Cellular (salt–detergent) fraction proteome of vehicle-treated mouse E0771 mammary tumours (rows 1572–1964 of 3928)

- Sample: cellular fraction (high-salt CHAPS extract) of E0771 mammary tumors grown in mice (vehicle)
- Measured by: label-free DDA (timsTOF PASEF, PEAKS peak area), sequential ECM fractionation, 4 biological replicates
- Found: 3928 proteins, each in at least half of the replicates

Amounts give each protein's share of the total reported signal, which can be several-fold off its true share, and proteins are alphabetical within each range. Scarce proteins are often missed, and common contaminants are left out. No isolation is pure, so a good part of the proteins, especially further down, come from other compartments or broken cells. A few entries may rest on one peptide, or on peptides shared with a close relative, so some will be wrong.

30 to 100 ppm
gene name	protein
Abhd14b	Putative protein-lysine deacylase ABHD14B
Abr	Active breakpoint cluster region-related protein
Acadsb	Short/branched chain specific acyl-CoA dehydrogenase, mitochondrial
Acta2	Actin, aortic smooth muscle
Actr1b	Beta-centractin
Adi1	Acireductone dioxygenase
Adprs	ADP-ribosylhydrolase ARH3
Aebp1	Adipocyte enhancer-binding protein 1
Afg3l2	Mitochondrial inner membrane m-AAA protease component AFG3L2
Agfg1	Arf-GAP domain and FG repeat-containing protein 1
Akap8	A-kinase anchor protein 8
Akt1	RAC-alpha serine/threonine-protein kinase
Aldh7a1	Alpha-aminoadipic semialdehyde dehydrogenase
Alyref	THO complex subunit 4
Ankrd17	Ankyrin repeat domain-containing protein 17
Ap3m1	AP-3 complex subunit mu-1
Apoa4	Apolipoprotein A-IV
Apobr	Apolipoprotein B receptor
Apoh	Beta-2-glycoprotein 1
Aqp1	Aquaporin-1
Aqr	RNA helicase aquarius
Arhgef2	Rho guanine nucleotide exchange factor 2
Arl3	ADP-ribosylation factor-like protein 3
Arl6ip5	PRA1 family protein 3
Aspscr1	Tether containing UBX domain for GLUT4
Atp5me	ATP synthase F(0) complex subunit e, mitochondrial
Atp6ap2	Renin receptor
Atp6v1c1	V-type proton ATPase subunit C 1
Atp6v1g1	V-type proton ATPase subunit G 1
Bak1	Bcl-2 homologous antagonist/killer
Banf1	Barrier-to-autointegration factor
Baz1b	Tyrosine-protein kinase BAZ1B
Bccip	BRCA2 and CDKN1A-interacting protein
Bcl2l13	Bcl-2-like protein 13
Brix1	Ribosome biogenesis protein BRX1 homolog
Brox	BRO1 domain-containing protein BROX
Bsg	Basigin
Bysl	Bystin
C4b	Complement C4-B
Cab39	Calcium-binding protein 39
Carm1	Histone-arginine methyltransferase CARM1
Cavin2	Caveolae-associated protein 2
Cbfb	Core-binding factor subunit beta
Cblb	E3 ubiquitin-protein ligase CBL-B
Cdc5l	Cell division cycle 5-like protein
Cdk2	Cyclin-dependent kinase 2
Cdk5	Cyclin-dependent kinase 5
Cds2	Phosphatidate cytidylyltransferase 2
Cfh	Complement factor H
Cfl2	Cofilin-2
Chordc1	Cysteine and histidine-rich domain-containing protein 1
Clic4	Chloride intracellular channel protein 4
Clint1	Clathrin interactor 1
Clip2	CAP-Gly domain-containing linker protein 2
Cmtr1	Cap-specific mRNA (nucleoside-2'-O-)-methyltransferase 1
Cnot9	CCR4-NOT transcription complex subunit 9
Cnrip1	CB1 cannabinoid receptor-interacting protein 1
Coasy	Bifunctional coenzyme A synthase
Copg2	Coatomer subunit gamma-2
Cox6a1	Cytochrome c oxidase subunit 6A1, mitochondrial
Cox6b1	Cytochrome c oxidase subunit 6B1
Cox7a2	Cytochrome c oxidase subunit 7A2, mitochondrial
Cpne2	Copine-2
Cpq	Carboxypeptidase Q
Cpsf1	Cleavage and polyadenylation specificity factor subunit 1
Cpsf6	Cleavage and polyadenylation specificity factor subunit 6
Cpt2	Carnitine O-palmitoyltransferase 2, mitochondrial
Crkl	Crk-like protein
Csk	Tyrosine-protein kinase CSK
Csnk2b	Casein kinase II subunit beta
Csrp1	Cysteine and glycine-rich protein 1
Cstf1	Cleavage stimulation factor subunit 1
Cstf3	Cleavage stimulation factor subunit 3
Ctbp1	C-terminal-binding protein 1
Ctbp2	C-terminal-binding protein 2
Ctps2	CTP synthase 2
Cttn	Src substrate cortactin
Cyb5b	Cytochrome b5 type B
Cybc1	Cytochrome b-245 chaperone 1
Dcaf8	DDB1- and CUL4-associated factor 8
Ddi2	Protein DDI1 homolog 2
Ddx54	ATP-dependent RNA helicase DDX54
Dhrs1	Dehydrogenase/reductase SDR family member 1
Dhx29	ATP-dependent RNA helicase DHX29
Dhx30	ATP-dependent RNA helicase DHX30
Dnajb1	DnaJ homolog subfamily B member 1
Dnajc10	DnaJ homolog subfamily C member 10
Dnajc2	DnaJ homolog subfamily C member 2
Dnajc7	DnaJ homolog subfamily C member 7
Dnttip2	Deoxynucleotidyltransferase terminal-interacting protein 2
Dtymk	Thymidylate kinase
Dynlt1	Dynein light chain Tctex-type 1
Ebp	3-beta-hydroxysteroid-Delta(8),Delta(7)-isomerase
Ece1	Endothelin-converting enzyme 1
Eef1e1	Eukaryotic translation elongation factor 1 epsilon-1
Eif2b2	Translation initiation factor eIF2B subunit beta
Eif3k	Eukaryotic translation initiation factor 3 subunit K
Elac2	Zinc phosphodiesterase ELAC protein 2
Emc3	ER membrane protein complex subunit 3
Emc8	ER membrane protein complex subunit 8
Emd	Emerin
Eps8	Epidermal growth factor receptor kinase substrate 8
Exoc4	Exocyst complex component 4
Exosc10	Exosome complex component 10
Exosc2	Exosome complex component RRP4
Exosc5	Exosome complex component RRP46
Exosc8	Exosome complex component RRP43
Exosc9	Exosome complex component RRP45
Fbn1	Fibrillin-1
Fech	Ferrochelatase, mitochondrial
Fen1	Flap endonuclease 1
Fermt3	Fermitin family homolog 3
Fis1	Mitochondrial fission 1 protein
Fkbp8	Peptidyl-prolyl cis-trans isomerase FKBP8
Fndc3a	Fibronectin type-III domain-containing protein 3A
Frg1	Protein FRG1
Fxr1	RNA-binding protein FXR1
Gamt	Guanidinoacetate N-methyltransferase
Gc	Vitamin D-binding protein
Gda	Guanine deaminase
Glrx	Glutaredoxin-1
Glrx5	Glutaredoxin-related protein 5, mitochondrial
Gmppa	Mannose-1-phosphate guanylyltransferase regulatory subunit alpha
Gmppb	Mannose-1-phosphate guanylyltransferase catalytic subunit beta
Gnb4	Guanine nucleotide-binding protein subunit beta-4
Gnl1	Guanine nucleotide-binding protein-like 1
Gnpda1	Glucosamine-6-phosphate deaminase 1
Gpx4	Phospholipid hydroperoxide glutathione peroxidase GPX4
Gsk3b	Glycogen synthase kinase-3 beta
Gstt3	Glutathione S-transferase theta-3
Hdhd2	Haloacid dehalogenase-like hydrolase domain-containing protein 2
Hm13	Signal peptide peptidase
Hnrnpdl	Heterogeneous nuclear ribonucleoprotein D-like
Hs1bp3	HCLS1-binding protein 3
Hspa12b	Heat shock 70 kDa protein 12B
Hspa2	Heat shock-related 70 kDa protein 2
Hspb1	Heat shock protein beta-1
Ifit3	Interferon-induced protein with tetratricopeptide repeats 3
IG-G	Ig gamma-2A chain C region secreted form
Ilvbl	2-hydroxyacyl-CoA lyase 2
Impa1	Inositol monophosphatase 1
Ipo8	Importin-8
Itga3	Integrin alpha-3
Itih4	Inter alpha-trypsin inhibitor, heavy chain 4
Kcnab2	Voltage-gated potassium channel subunit beta-2
Kif2a	Kinesin-like protein KIF2A
Larp7	La-related protein 7
Letm1	Mitochondrial proton/calcium exchanger protein
Lgals9	Galectin-9
Lig1	DNA ligase 1
Lima1	LIM domain and actin-binding protein 1
Lims1	LIM and senescent cell antigen-like-containing domain protein 1
Lmf2	Lipase maturation factor 2
Lpcat1	Lysophosphatidylcholine acyltransferase 1
Lpp	Lipoma-preferred partner homolog
Lsm2	U6 snRNA-associated Sm-like protein LSm2
Lsm5	U6 snRNA-associated Sm-like protein LSm5
Luc7l3	Luc7-like protein 3
Map2k1	Dual specificity mitogen-activated protein kinase kinase 1
Map2k3	Dual specificity mitogen-activated protein kinase kinase 3
Map2k4	Dual specificity mitogen-activated protein kinase kinase 4
Mapk14	Mitogen-activated protein kinase 14
Mcpt4	Mast cell protease 4
Mesd	LRP chaperone MESD
Mindy1	Ubiquitin carboxyl-terminal hydrolase MINDY-1
Mmp9	Matrix metalloproteinase-9
Mrpl39	Large ribosomal subunit protein mL39
Mrps2	Small ribosomal subunit protein uS2m
Mrps23	Small ribosomal subunit protein mS23
Mrps25	Small ribosomal subunit protein mS25
Mrto4	mRNA turnover protein 4 homolog
Mtx2	Metaxin-2
Myo1e	Unconventional myosin-Ie
Naa10	N-alpha-acetyltransferase 10
Naxd	ATP-dependent (S)-NAD(P)H-hydrate dehydratase
Ncaph	Condensin complex subunit 2
Ncstn	Nicastrin
Ndufa13	NADH dehydrogenase [ubiquinone] 1 alpha subcomplex subunit 13
Ndufa6	NADH dehydrogenase [ubiquinone] 1 alpha subcomplex subunit 6
Ndufab1	Acyl carrier protein, mitochondrial
Ndufs7	NADH dehydrogenase [ubiquinone] iron-sulfur protein 7, mitochondrial
Ndufs8	NADH dehydrogenase [ubiquinone] iron-sulfur protein 8, mitochondrial
Nelfb	Negative elongation factor B
Nes	Nestin
Nfkb2	Nuclear factor NF-kappa-B p100 subunit
Nfu1	NFU1 iron-sulfur cluster scaffold homolog, mitochondrial
Nif3l1	NIF3-like protein 1
Nit2	Omega-amidase NIT2
Nle1	Notchless protein homolog 1
Noc2l	Nucleolar complex protein 2 homolog
Nol10	Nucleolar protein 10
Nol6	Nucleolar protein 6
Nol9	Polynucleotide 5'-hydroxyl-kinase NOL9
Npepl1	Probable aminopeptidase NPEPL1
Nptx1	Neuronal pentraxin-1
Nt5c3a	Cytosolic 5'-nucleotidase 3A
Ntmt1	N-terminal Xaa-Pro-Lys N-methyltransferase 1
Nubp2	Cytosolic Fe-S cluster assembly factor NUBP2
Nucb1	Nucleobindin-1
Nudcd2	NudC domain-containing protein 2
Nup37	Nucleoporin Nup37
Oas1a	2'-5'-oligoadenylate synthase 1A
Ociad1	OCIA domain-containing protein 1
Oga	Protein O-GlcNAcase
Ogfr	Opioid growth factor receptor
Opa1	Dynamin-like GTPase OPA1, mitochondrial
Osbpl9	Oxysterol-binding protein-related protein 9
Ostf1	Osteoclast-stimulating factor 1
Oxsr1	Serine/threonine-protein kinase OSR1
P3h1	Prolyl 3-hydroxylase 1
Pabpn1	Polyadenylate-binding protein 2
Parn	Poly(A)-specific ribonuclease PARN
Parva	Alpha-parvin
Pbdc1	Protein PBDC1
Pccb	Propionyl-CoA carboxylase beta chain, mitochondrial
Pcolce	Procollagen C-endopeptidase enhancer 1
Pcyox1	Prenylcysteine oxidase 1
Pdap1	28 kDa heat- and acid-stable phosphoprotein
Pdhx	Pyruvate dehydrogenase protein X component, mitochondrial
Pdia5	Protein disulfide-isomerase A5
Pfdn2	Prefoldin subunit 2
Pgm3	Phosphoacetylglucosamine mutase
Phf5a	PHD finger-like domain-containing protein 5A
Phpt1	14 kDa phosphohistidine phosphatase
Pigs	GPI-anchor transamidase component PIGS
Pitpnb	Phosphatidylinositol transfer protein beta isoform
Plac8	Placenta-specific gene 8 protein
Pnn	Pinin
Poglut2	Protein O-glucosyltransferase 2
Poglut3	Protein O-glucosyltransferase 3
Polr2c	DNA-directed RNA polymerase II subunit RPB3
Polr2h	DNA-directed RNA polymerases I, II, and III subunit RPABC3
Ppan	Suppressor of SWI4 1 homolog
Ppic	Peptidyl-prolyl cis-trans isomerase C
Ppp1cb	Serine/threonine-protein phosphatase PP1-beta catalytic subunit
Ppp2r5c	Serine/threonine-protein phosphatase 2A 56 kDa regulatory subunit gamma isoform
Prkacb	cAMP-dependent protein kinase catalytic subunit beta
Prpsap2	Phosphoribosyl pyrophosphate synthase-associated protein 2
Prrc1	Protein PRRC1
Psip1	PC4 and SFRS1-interacting protein
Psmd10	26S proteasome non-ATPase regulatory subunit 10
Psmd8	26S proteasome non-ATPase regulatory subunit 8
Psmd9	26S proteasome non-ATPase regulatory subunit 9
Psmg1	Proteasome assembly chaperone 1
Pspc1	Paraspeckle component 1
Psph	Phosphoserine phosphatase
Ptk2	Focal adhesion kinase 1
Ptprc	Receptor-type tyrosine-protein phosphatase C
Pwp2	Periodic tryptophan protein 2 homolog
Qki	KH domain-containing RNA-binding protein QKI
Rab6a	Ras-related protein Rab-6A
Rab8b	Ras-related protein Rab-8B
Rabgap1	Rab GTPase-activating protein 1
Rabggta	Geranylgeranyl transferase type-2 subunit alpha
Rac2	Ras-related C3 botulinum toxin substrate 2
Ralb	Ras-related protein Ral-B
Ranbp3	Ran-binding protein 3
Rbm12	RNA-binding protein 12
Rbm25	RNA-binding protein 25
Rcl1	RNA 3'-terminal phosphate cyclase-like protein
Rfc3	Replication factor C subunit 3
Rnps1	RNA-binding protein with serine-rich domain 1
RO60	RNA-binding protein Ro60
Rpa2	Replication protein A 32 kDa subunit
Rpe	Ribulose-phosphate 3-epimerase
Rpl7l1	Large ribosomal subunit protein uL30-like 1
Rps27	Small ribosomal subunit protein eS27
Rps6ka3	Ribosomal protein S6 kinase alpha-3
Rragc	Ras-related GTP-binding protein C
Rrm1	Ribonucleoside-diphosphate reductase large subunit
RtcA	RNA 3'-terminal phosphate cyclase
Scyl1	N-terminal kinase-like protein
Sdcbp	Syntenin-1
Sec24a	Protein transport protein Sec24A
Sec61b	Protein transport protein Sec61 subunit beta
Sel1l	Protein sel-1 homolog 1
Selenbp1	Methanethiol oxidase
Sema3a	Semaphorin-3A
Sema4c	Semaphorin-4C
Septin8	Septin-8
Setd7	Histone-lysine N-methyltransferase SETD7
Sh3gl1	Endophilin-A2
Sigmar1	Sigma non-opioid intracellular receptor 1
Skp1	S-phase kinase-associated protein 1
Slc30a7	Zinc transporter 7
Slc4a1	Band 3 anion transport protein
Smarca4	SWI/SNF-related matrix-associated actin-dependent regulator of chromatin subfamily A member 4
Sntb2	Beta-2-syntrophin
Spp1	Osteopontin
Sptlc1	Serine palmitoyltransferase 1
Sptlc2	Serine palmitoyltransferase 2
Src	Proto-oncogene tyrosine-protein kinase Src
Srrm2	Serine/arginine repetitive matrix protein 2
Srsf6	Serine/arginine-rich splicing factor 6
Ssr3	Translocon-associated protein subunit gamma
Steap3	Metalloreductase STEAP3
Stk10	Serine/threonine-protein kinase 10
Strn3	Striatin-3
Stt3a	Dolichyl-diphosphooligosaccharide--protein glycosyltransferase subunit STT3A
Stx12	Syntaxin-12
Stx7	Syntaxin-7
Stx8	Syntaxin-8
Stxbp1	Syntaxin-binding protein 1
Sub1	Activated RNA polymerase II transcriptional coactivator p15
Tamm41	Phosphatidate cytidylyltransferase, mitochondrial
Tax1bp3	Tax1-binding protein 3
Tbcb	Tubulin-folding cofactor B
Tcof1	Treacle protein
Tenm4	Teneurin-4
Thumpd1	THUMP domain-containing protein 1
Tm9sf3	Transmembrane 9 superfamily member 3
Tmed5	Transmembrane emp24 domain-containing protein 5
Tmem214	Transmembrane protein 214
Tnfaip2	Tumor necrosis factor alpha-induced protein 2
Tpp1	Tripeptidyl-peptidase 1
Tra2a	Transformer-2 protein homolog alpha
Tradd	Tumor necrosis factor receptor type 1-associated DEATH domain protein
Trim16	Tripartite motif-containing protein 16
Trmt6	tRNA (adenine(58)-N(1))-methyltransferase non-catalytic subunit TRM6
Trmt61a	tRNA (adenine(58)-N(1))-methyltransferase catalytic subunit TRMT61A
Tuba4a	Tubulin alpha-4A chain
Txndc12	Thioredoxin domain-containing protein 12
Uba5	Ubiquitin-like modifier-activating enzyme 5
Ube2k	Ubiquitin-conjugating enzyme E2 K
Ube2m	NEDD8-conjugating enzyme Ubc12
Ube2v2	Ubiquitin-conjugating enzyme E2 variant 2
Ube2z	Ubiquitin-conjugating enzyme E2 Z
Ubtf	Nucleolar transcription factor 1
Uck2	Uridine-cytidine kinase 2
Uqcrh	Cytochrome b-c1 complex subunit 6, mitochondrial
Utp6	U3 small nucleolar RNA-associated protein 6 homolog
Vac14	Protein VAC14 homolog
Vbp1	Prefoldin subunit 3
Vcpip1	Deubiquitinating protein VCPIP1
Vps26c	Vacuolar protein sorting-associated protein 26C
Vrk1	Serine/threonine-protein kinase VRK1
Wdr18	WD repeat-containing protein 18
Wdr26	WD repeat-containing protein 26
Wdr75	WD repeat-containing protein 75
Wdr77	Methylosome protein WDR77
Ybx3	Y-box-binding protein 3
Yme1l1	ATP-dependent zinc metalloprotease YME1L1
Zzef1	Zinc finger ZZ-type and EF-hand domain-containing protein 1

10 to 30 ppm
gene name	protein
Acsl6	Long-chain-fatty-acid--CoA ligase 6
Afdn	Afadin
Arap1	Arf-GAP with Rho-GAP domain, ANK repeat and PH domain-containing protein 1
Arsa	Arylsulfatase A
Atp5pf	ATP synthase peripheral stalk subunit F6, mitochondrial
Atp6v0c	V-type proton ATPase 16 kDa proteolipid subunit c
Cav2	Caveolin-2
Cdh13	Cadherin-13
Cpsf2	Cleavage and polyadenylation specificity factor subunit 2
Cpsf3	Cleavage and polyadenylation specificity factor subunit 3
Cryzl1	Quinone oxidoreductase-like protein 1
Csnk1a1	Casein kinase I isoform alpha
Cwc22	Pre-mRNA-splicing factor CWC22 homolog
Czib	CXXC motif containing zinc binding protein
Degs1	Sphingolipid delta(4)-desaturase DES1
Dhx58	ATP-dependent RNA helicase DHX58
Dok1	Docking protein 1
Dst	Dystonin
Ephx1	Epoxide hydrolase 1
Erc1	ELKS/Rab6-interacting/CAST family member 1
Fkbp3	Peptidyl-prolyl cis-trans isomerase FKBP3
Gbp5	Guanylate-binding protein 5
Gigyf2	GRB10-interacting GYF protein 2
Gtpbp4	GTP-binding protein 4
Gvin1	Interferon-induced very large GTPase 1
Higd1a	HIG1 domain family member 1A, mitochondrial
Hk3	Hexokinase-3
Hmgn2	Non-histone chromosomal protein HMG-17
Htatip2	Protein HTATIP2
Kdelr1	ER lumen protein-retaining receptor 1
Mipep	Mitochondrial intermediate peptidase
Nat2	Arylamine N-acetyltransferase 2
Nelfcd	Negative elongation factor D
Nhp2	H/ACA ribonucleoprotein complex subunit 2
Nxn	Nucleoredoxin
Ppih	Peptidyl-prolyl cis-trans isomerase H
Psme4	Proteasome activator complex subunit 4
Pycr3	Pyrroline-5-carboxylate reductase 3
Rbm42	RNA-binding protein 42
Rfc2	Replication factor C subunit 2
Rrp1b	Ribosomal RNA processing protein 1 homolog B
Serpina1b	Alpha-1-antitrypsin 1-2
Sf3b6	Splicing factor 3B subunit 6
Snx27	Sorting nexin-27
Thoc1	THO complex subunit 1
Tor1b	Torsin-1B
Trex1	Three-prime repair exonuclease 1
Vps26b	Vacuolar protein sorting-associated protein 26B
Vps35l	VPS35 endosomal protein-sorting factor-like
Xpo4	Exportin-4